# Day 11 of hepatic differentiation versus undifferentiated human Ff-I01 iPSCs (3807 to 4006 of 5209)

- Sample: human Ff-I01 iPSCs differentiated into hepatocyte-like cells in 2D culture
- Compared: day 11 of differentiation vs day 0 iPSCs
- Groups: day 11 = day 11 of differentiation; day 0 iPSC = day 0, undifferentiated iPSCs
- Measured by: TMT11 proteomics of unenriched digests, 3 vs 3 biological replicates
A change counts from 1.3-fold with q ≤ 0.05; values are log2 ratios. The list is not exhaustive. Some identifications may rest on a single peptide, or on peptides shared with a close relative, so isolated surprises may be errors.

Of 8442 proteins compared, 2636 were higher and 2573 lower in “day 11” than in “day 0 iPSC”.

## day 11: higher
DAPK1 (Death-associated protein kinase 1) [Q5T8F1]: +0.8, 3/3 agree; GNG2 (Guanine nucleotide-binding protein G(I)/G(S)/G(O) subunit gamma-2) [P59768]: +0.8, 3/3 agree; AGFG2 (Arf-GAP domain and FG repeat-containing protein 2) [O95081]: +0.8, 3/3 agree; MFSD10 (Major facilitator superfamily domain-containing protein 10) [D6RIZ4]: +0.8, 3/3 agree; FLOT1 (Flotillin-1) [O75955]: +0.8, 3/3 agree; MAGI3 (Membrane-associated guanylate kinase, WW and PDZ domain-containing protein 3) [Q5TCQ9]: +0.8, 3/3 agree; BAIAP2L1 (BAR/IMD domain-containing adapter protein 2-like 1) [Q9UHR4]: +0.8, 3/3 agree; LETM1 (Mitochondrial proton/calcium exchanger protein) [O95202]: +0.8, 3/3 agree; DOCK6 (Dedicator of cytokinesis protein 6) [Q96HP0]: +0.8, 3/3 agree; SBF1 (Myotubularin-related protein 5) [O95248]: +0.8, 3/3 agree; ATP5J2-PTCD1 (Pentatricopeptide repeat-containing protein 1, mitochondrial) [G3V325]: +0.8, 3/3 agree; CPD (Carboxypeptidase D) [O75976]: +0.8, 3/3 agree; ALAS1 (5-aminolevulinate synthase, non-specific, mitochondrial) [P13196]: +0.8, 3/3 agree; PIGG (GPI ethanolamine phosphate transferase 2) [E7EM50]: +0.8, 3/3 agree; RRAGB (Ras-related GTP-binding protein B) [Q5VZM2]: +0.8, 2/2 agree; PARL (Presenilin-associated rhomboid-like protein, mitochondrial) [Q9H300]: +0.8, 3/3 agree; RNASET2 (Ribonuclease T2) [D6RHI9]: +0.8, 3/3 agree; COMMD3-BMI1 (Polycomb complex protein BMI-1) [R4GMX3]: +0.8, 3/3 agree; PTPRA (Receptor-type tyrosine-protein phosphatase) [J3KP22]: +0.8, 3/3 agree.
CCNYL1 (Cyclin-Y-like protein 1) [Q8N7R7]: +0.8, 3/3 agree; RHBDD1 (Rhomboid-related protein 4) [B9A054]: +0.8, 3/3 agree; MUL1 (Mitochondrial ubiquitin ligase activator of NFKB 1) [Q969V5]: +0.8, 3/3 agree; AFG3L2 (Mitochondrial inner membrane m-AAA protease component AFG3L2) [Q9Y4W6]: +0.8, 3/3 agree; DMAP1 (DNA methyltransferase 1-associated protein 1) [Q9NPF5]: +0.8, 3/3 agree; TMEM181 (Transmembrane protein 181) [Q9P2C4]: +0.8, 3/3 agree; DEGS1 (Sphingolipid delta(4)-desaturase DES1) [O15121]: +0.8, 3/3 agree; ZMYND11 (Zinc finger MYND domain-containing protein 11) [Q5BJG6]: +0.8, 3/3 agree; CBY1 (Protein chibby homolog 1) [B0QY54]: +0.8, 3/3 agree; HADHA (Trifunctional enzyme subunit alpha, mitochondrial) [P40939]: +0.8, 3/3 agree; CHID1 (Chitinase domain-containing protein 1) [J3KNL3]: +0.8, 3/3 agree; TMEM256-PLSCR3 (Phospholipid scramblase 3) [I3L4F5]: +0.8, 3/3 agree; FDX2 (Ferredoxin-2, mitochondrial) [Q6P4F2]: +0.8, 3/3 agree; ALG8 (Probable dolichyl pyrophosphate Glc1Man9GlcNAc2 alpha-1,3-glucosyltransferase) [H0YDD3]: +0.8, 3/3 agree; PLBD1 (Phospholipase B-like 1) [Q6P4A8]: +0.8, 3/3 agree; SNIP1 (Smad nuclear-interacting protein 1) [Q8TAD8]: +0.8, 3/3 agree; CHST14 (Carbohydrate sulfotransferase 14) [Q8NCH0]: +0.8, 3/3 agree; TPM4 (Tropomyosin alpha-4 chain) [P67936]: +0.8, 3/3 agree; UXS1 (UDP-glucuronic acid decarboxylase 1) [B3KV61]: +0.8, 3/3 agree.
GNPTG (N-acetylglucosamine-1-phosphotransferase subunit gamma) [Q9UJJ9]: +0.8, 3/3 agree; BCL9L (B-cell CLL/lymphoma 9-like protein) [Q86UU0]: +0.8, 3/3 agree; FOXRED2 (FAD-dependent oxidoreductase domain-containing protein 2) [Q8IWF2]: +0.8, 3/3 agree; DLG1 (Disks large homolog 1) [Q12959]: +0.8, 3/3 agree; TMEM222 (Transmembrane protein 222) [H0Y870]: +0.8, 3/3 agree; FAM136A (Protein FAM136A) [Q96C01]: +0.8, 3/3 agree; NOP10 (H/ACA ribonucleoprotein complex subunit 3) [Q9NPE3]: +0.8, 3/3 agree; CYP26A1 (Cytochrome P450 26A1) [O43174]: +0.8, 3/3 agree; LIG4 (DNA ligase 4) [P49917]: +0.8, 3/3 agree; TEAD3 (Transcriptional enhancer factor TEF-5) [Q99594]: +0.8, 3/3 agree; ETV3 (ETS translocation variant 3) [P41162]: +0.8, 3/3 agree; RBM15B (Putative RNA-binding protein 15B) [Q8NDT2]: +0.8, 3/3 agree; YIPF4 (Protein YIPF4) [Q9BSR8]: +0.8, 3/3 agree; NME6 (Nucleoside diphosphate kinase) [C9JQB1]: +0.8, 3/3 agree; MMUT (Methylmalonyl-CoA mutase, mitochondrial) [P22033]: +0.8, 3/3 agree; RNF149 (E3 ubiquitin-protein ligase RNF149) [F8WCD0]: +0.8, 3/3 agree; PNKD (Probable thioesterase PNKD) [Q8N490]: +0.8, 3/3 agree; RABAC1 (Prenylated Rab acceptor protein 1) [M0R3D4]: +0.8, 3/3 agree; BRPF3 (Bromodomain and PHD finger-containing protein 3) [Q9ULD4]: +0.8, 3/3 agree.
ABHD17A (Alpha/beta hydrolase domain-containing protein 17A) [Q96GS6]: +0.8, 3/3 agree; PUS10 (tRNA pseudouridine synthase Pus10) [Q3MIT2]: +0.8, 3/3 agree; RANBP6 (Ran-binding protein 6) [O60518]: +0.8, 3/3 agree; TPRG1L (Tumor protein p63-regulated gene 1-like protein) [Q5T0D9]: +0.8, 3/3 agree; MARCHF5 (E3 ubiquitin-protein ligase MARCHF5) [Q9NX47]: +0.8, 3/3 agree; CDK2AP1 (Cyclin-dependent kinase 2-associated protein 1) [O14519]: +0.8, 3/3 agree; H2AC6 (Histone H2A type 1-C) [Q93077]: +0.8, 3/3 agree; PIP4P1 (Type 1 phosphatidylinositol 4,5-bisphosphate 4-phosphatase) [Q86T03]: +0.8, 3/3 agree; TNFRSF10B (Tumor necrosis factor receptor superfamily member 10B) [O14763]: +0.8, 3/3 agree; TMEFF1 (Tomoregulin-1) [Q8IYR6]: +0.8, 3/3 agree; NEDD4 (E3 ubiquitin-protein ligase NEDD4) [P46934]: +0.8, 3/3 agree; MAP7D2 (MAP7 domain-containing protein 2) [F5GYC2]: +0.8, 3/3 agree; AGK (Acylglycerol kinase, mitochondrial) [Q53H12]: +0.8, 3/3 agree; KIAA1211 (Capping protein inhibiting regulator of actin dynamics) [F5H1N7]: +0.8, 3/3 agree; SDF4 (45 kDa calcium-binding protein) [Q9BRK5]: +0.8, 3/3 agree; IGF2R (Cation-independent mannose-6-phosphate receptor) [P11717]: +0.8, 3/3 agree; TPM1 (Tropomyosin alpha-1 chain) [P09493]: +0.8, 3/3 agree; STX18 (Syntaxin-18) [D6RF48]: +0.8, 3/3 agree; MINPP1 (Multiple inositol polyphosphate phosphatase 1) [Q9UNW1]: +0.8, 3/3 agree.
MRS2 (Magnesium transporter MRS2 homolog, mitochondrial) [F5GWH3]: +0.8, 2/2 agree; DNTTIP1 (Deoxynucleotidyltransferase terminal-interacting protein 1) [Q9H147]: +0.8, 3/3 agree; FBN3 (Fibrillin-3) [Q75N90]: +0.8, 3/3 agree; GATA3 (Trans-acting T-cell-specific transcription factor GATA-3) [P23771]: +0.8, 3/3 agree; DBT (Lipoamide acyltransferase component of branched-chain alpha-keto acid dehydrogenase complex, mitochondrial) [P11182]: +0.8, 3/3 agree; CACNB4 (Voltage-dependent L-type calcium channel subunit beta-4) [E7EN11]: +0.8, 3/3 agree; NCBP3 (Nuclear cap-binding protein subunit 3) [Q53F19]: +0.8, 3/3 agree; GNPTAB (N-acetylglucosamine-1-phosphotransferase subunits alpha/beta) [Q3T906]: +0.8, 3/3 agree; GALNT1 (Polypeptide N-acetylgalactosaminyltransferase 1) [F5GY99]: +0.8, 3/3 agree; RUFY3 (Protein RUFY3) [Q7L099]: +0.8, 3/3 agree; TAOK2 (Serine/threonine-protein kinase TAO2) [Q9UL54]: +0.8, 3/3 agree; SCO1 (Protein SCO1 homolog, mitochondrial) [J3QL56]: +0.8, 3/3 agree; ZFTRAF1 (Zinc finger TRAF-type-containing protein 1) [P0DTL6]: +0.8, 3/3 agree; TAF1 (Transcription initiation factor TFIID subunit 1) [P21675]: +0.8, 3/3 agree; ACOT1 (Acyl-coenzyme A thioesterase 1) [Q86TX2]: +0.8, 3/3 agree; RCN2 (Reticulocalbin-2) [Q14257]: +0.8, 3/3 agree; HMGA2 (High mobility group protein HMGI-C) [P52926]: +0.8, 3/3 agree; HINT2 (Adenosine 5'-monophosphoramidase HINT2) [Q9BX68]: +0.8, 3/3 agree; DNAJB12 (DnaJ homolog subfamily B member 12) [Q9NXW2]: +0.8, 3/3 agree.
CPXM1 (Probable carboxypeptidase X1) [Q96SM3]: +0.8, 3/3 agree; PLXNB1 (Plexin-B1) [O43157]: +0.8, 3/3 agree; CTCF (Transcriptional repressor CTCF) [P49711]: +0.8, 3/3 agree; SUPT20H (Transcription factor SPT20 homolog) [B4E2D5]: +0.8, 3/3 agree; GNAQ (Guanine nucleotide-binding protein G(q) subunit alpha) [P50148]: +0.8, 3/3 agree.

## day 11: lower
UBE2R2 (Ubiquitin-conjugating enzyme E2 R2) [Q712K3]: -0.7, 3/3 agree; MORC3 (MORC family CW-type zinc finger protein 3) [Q14149]: -0.7, 3/3 agree; NGLY1 (Peptide-N(4)-(N-acetyl-beta-glucosaminyl)asparagine amidase) [Q96IV0]: -0.7, 3/3 agree; EIF6 (Eukaryotic translation initiation factor 6) [P56537]: -0.7, 3/3 agree; MTMR9 (Myotubularin-related protein 9) [Q96QG7]: -0.7, 3/3 agree; RBM12 (RNA-binding protein 12) [Q9NTZ6]: -0.7, 3/3 agree; PDXK (Pyridoxal kinase) [F2Z2Y4]: -0.7, 3/3 agree; ANKZF1 (tRNA endonuclease ANKZF1) [Q9H8Y5]: -0.7, 3/3 agree; MFGE8 (Lactadherin) [F5H7N9]: -0.7, 3/3 agree; PSMC3 (26S proteasome regulatory subunit 6A) [R4GNH3]: -0.7, 3/3 agree; FGD1 (FYVE, RhoGEF and PH domain-containing protein 1) [P98174]: -0.7, 3/3 agree; CAST (Calpastatin) [E7ESM9]: -0.7, 3/3 agree; SRRM1 (Serine/arginine repetitive matrix protein 1) [E9PCT1]: -0.7, 3/3 agree; GPKOW (G-patch domain and KOW motifs-containing protein) [Q92917]: -0.7, 3/3 agree; PNKP (Bifunctional polynucleotide phosphatase/kinase) [Q96T60]: -0.7, 3/3 agree; TRIM5 (Tripartite motif-containing protein 5) [Q9C035]: -0.7, 3/3 agree; USP22 (Ubiquitin carboxyl-terminal hydrolase 22) [Q9UPT9]: -0.7, 3/3 agree; ARFGEF1 (Brefeldin A-inhibited guanine nucleotide-exchange protein 1) [Q9Y6D6]: -0.7, 3/3 agree; KARS1 (Lysine--tRNA ligase) [Q15046]: -0.7, 3/3 agree; DARS2 (Aspartate--tRNA ligase, mitochondrial) [Q6PI48]: -0.7, 3/3 agree; FOXJ3 (Forkhead box protein J3) [C9JVP0]: -0.7, 2/2 agree.
PRKAR1B (cAMP-dependent protein kinase type I-beta regulatory subunit) [P31321]: -0.7, 3/3 agree; ACTR5 (Actin-related protein 5) [Q9H9F9]: -0.7, 3/3 agree; DCP2 (m7GpppN-mRNA hydrolase) [Q8IU60]: -0.7, 3/3 agree; NUP43 (Nucleoporin Nup43) [Q8NFH3]: -0.7, 3/3 agree; EIF3J (Eukaryotic translation initiation factor 3 subunit J) [O75822]: -0.7, 3/3 agree; RAD23A (UV excision repair protein RAD23 homolog A) [P54725]: -0.7, 3/3 agree; EIF2S1 (Eukaryotic translation initiation factor 2 subunit 1) [P05198]: -0.7, 3/3 agree; RANGAP1 (Ran GTPase-activating protein 1) [P46060]: -0.7, 3/3 agree; SNX25 (Sorting nexin-25) [Q9H3E2]: -0.7, 3/3 agree; ARHGDIA (Rho GDP-dissociation inhibitor 1) [J3KTF8]: -0.7, 3/3 agree; KTI12 (Protein KTI12 homolog) [Q96EK9]: -0.7, 3/3 agree; PRPF39 (Pre-mRNA-processing factor 39) [Q86UA1]: -0.7, 3/3 agree; EFS (Embryonal Fyn-associated substrate) [O43281]: -0.7, 3/3 agree; BLM (Bloom syndrome protein) [H0YNU5]: -0.7, 3/3 agree; DCUN1D1 (DCN1-like protein 1) [Q96GG9]: -0.7, 3/3 agree; VPS4B (Vacuolar protein sorting-associated protein 4B) [O75351]: -0.7, 3/3 agree; CHMP7 (Charged multivesicular body protein 7) [Q8WUX9]: -0.7, 3/3 agree; FIBP (Acidic fibroblast growth factor intracellular-binding protein) [O43427]: -0.7, 3/3 agree; RPP30 (Ribonuclease P protein subunit p30) [P78346]: -0.7, 3/3 agree; UHRF1BP1 (UHRF1-binding protein 1) [H7C1J4]: -0.7, 3/3 agree; PEG10 (Retrotransposon-derived protein PEG10) [Q86TG7]: -0.7, 3/3 agree.
DNAJC17 (DnaJ homolog subfamily C member 17) [Q9NVM6]: -0.7, 3/3 agree; SKP1 (S-phase kinase-associated protein 1) [E5RJR5]: -0.7, 3/3 agree; PSPH (Phosphoserine phosphatase) [P78330]: -0.7, 3/3 agree; DAB1 (Disabled homolog 1) [O75553]: -0.7, 3/3 agree; TXLNA (Alpha-taxilin) [P40222]: -0.7, 3/3 agree; PLCG1 (1-phosphatidylinositol 4,5-bisphosphate phosphodiesterase gamma-1) [P19174]: -0.7, 3/3 agree; DAZAP1 (DAZ-associated protein 1) [Q96EP5]: -0.7, 3/3 agree; RNF2 (E3 ubiquitin-protein ligase RING2) [Q99496]: -0.7, 3/3 agree; DNAJB5 (DnaJ homolog subfamily B member 5) [J3KNR7]: -0.7, 3/3 agree; PLPBP (Pyridoxal phosphate homeostasis protein) [O94903]: -0.7, 3/3 agree; PUS1 (tRNA pseudouridine synthase) [G8JLB3]: -0.7, 3/3 agree; PTK2 (Focal adhesion kinase 1) [H0YBP1]: -0.7, 3/3 agree; EIF3E (Eukaryotic translation initiation factor 3 subunit E) [P60228]: -0.7, 3/3 agree; PRKD2 (Serine/threonine-protein kinase D2) [Q9BZL6]: -0.7, 3/3 agree; TNIK (TRAF2 and NCK-interacting protein kinase) [Q9UKE5]: -0.7, 3/3 agree; C2CD4C (C2 calcium-dependent domain-containing protein 4C) [Q8TF44]: -0.7, 3/3 agree; HASPIN (Serine/threonine-protein kinase haspin) [Q8TF76]: -0.7, 3/3 agree; NEIL2 (Endonuclease 8-like 2) [Q969S2]: -0.7, 3/3 agree; SH3GL1 (Endophilin-A2) [Q99961]: -0.7, 3/3 agree; PARP14 (Protein mono-ADP-ribosyltransferase PARP14) [Q460N5]: -0.7, 3/3 agree; HCFC1 (Host cell factor 1) [A6NEM2]: -0.7, 3/3 agree.
AK6 (Adenylate kinase isoenzyme 6) [Q9Y3D8]: -0.7, 3/3 agree; RNASEH1 (Ribonuclease H1) [O60930]: -0.7, 3/3 agree; MVK (Mevalonate kinase) [F5H8H2]: -0.7, 3/3 agree; CBX5 (Chromobox protein homolog 5) [P45973]: -0.7, 3/3 agree; PAIP1 (Polyadenylate-binding protein-interacting protein 1) [Q9H074]: -0.7, 3/3 agree; GALT (Galactose-1-phosphate uridylyltransferase) [P07902]: -0.7, 3/3 agree; PSMD11 (26S proteasome non-ATPase regulatory subunit 11) [O00231]: -0.7, 3/3 agree; BRK1 (Protein BRICK1) [F5H577]: -0.7, 3/3 agree; EED (Polycomb protein EED) [O75530]: -0.7, 3/3 agree; PPP2R2D (Serine/threonine-protein phosphatase 2A 55 kDa regulatory subunit B delta isoform) [Q66LE6]: -0.7, 3/3 agree; UBE3A (Ubiquitin-protein ligase E3A) [Q05086]: -0.7, 3/3 agree; OTUB2 (Ubiquitin thioesterase OTUB2) [Q96DC9]: -0.6, 3/3 agree; UBR1 (E3 ubiquitin-protein ligase UBR1) [Q8IWV7]: -0.6, 3/3 agree; PPP6R1 (Serine/threonine-protein phosphatase 6 regulatory subunit 1) [Q9UPN7]: -0.6, 3/3 agree; CMBL (Carboxymethylenebutenolidase homolog) [Q96DG6]: -0.6, 3/3 agree; GNL1 (Guanine nucleotide-binding protein-like 1) [P36915]: -0.6, 3/3 agree; COPS7B (COP9 signalosome complex subunit 7b) [J3KQ34]: -0.6, 3/3 agree; WAPL (Wings apart-like protein homolog) [Q7Z5K2]: -0.6, 3/3 agree; NCK2 (Cytoplasmic protein NCK2) [O43639]: -0.6, 3/3 agree; TAF8 (Transcription initiation factor TFIID subunit 8) [Q7Z7C8]: -0.6, 3/3 agree; NDE1 (Nuclear distribution protein nudE homolog 1) [Q9NXR1]: -0.6, 3/3 agree.
CCS (Copper chaperone for superoxide dismutase) [J3KNF4]: -0.6, 3/3 agree; PLEKHO2 (Pleckstrin homology domain-containing family O member 2) [Q8TD55]: -0.6, 3/3 agree; BUB3 (Mitotic checkpoint protein BUB3) [O43684]: -0.6, 3/3 agree; RTTN (Rotatin) [Q86VV8]: -0.6, 3/3 agree; EIF4G3 (Eukaryotic translation initiation factor 4 gamma 3) [O43432]: -0.6, 3/3 agree; FEN1 (Flap endonuclease 1) [P39748]: -0.6, 3/3 agree; RPS3 (Small ribosomal subunit protein uS3) [P23396]: -0.6, 3/3 agree; PSMC5 (26S proteasome regulatory subunit 8) [P62195]: -0.6, 3/3 agree; PIK3R2 (Phosphatidylinositol 3-kinase regulatory subunit beta) [O00459]: -0.6, 3/3 agree; SLX9 (Ribosome biogenesis protein SLX9 homolog) [Q9NSI2]: -0.6, 3/3 agree; LAMB2 (Laminin subunit beta-2) [P55268]: -0.6, 3/3 agree; PTS (6-pyruvoyl tetrahydrobiopterin synthase) [Q03393]: -0.6, 3/3 agree; PRDX2 (Peroxiredoxin-2) [P32119]: -0.6, 3/3 agree; SIRT6 (NAD-dependent protein deacylase sirtuin-6) [Q8N6T7]: -0.6, 3/3 agree; BRCC3 (Lys-63-specific deubiquitinase BRCC36) [P46736]: -0.6, 3/3 agree; MAP3K20 (Mitogen-activated protein kinase kinase kinase 20) [Q9NYL2]: -0.6, 3/3 agree.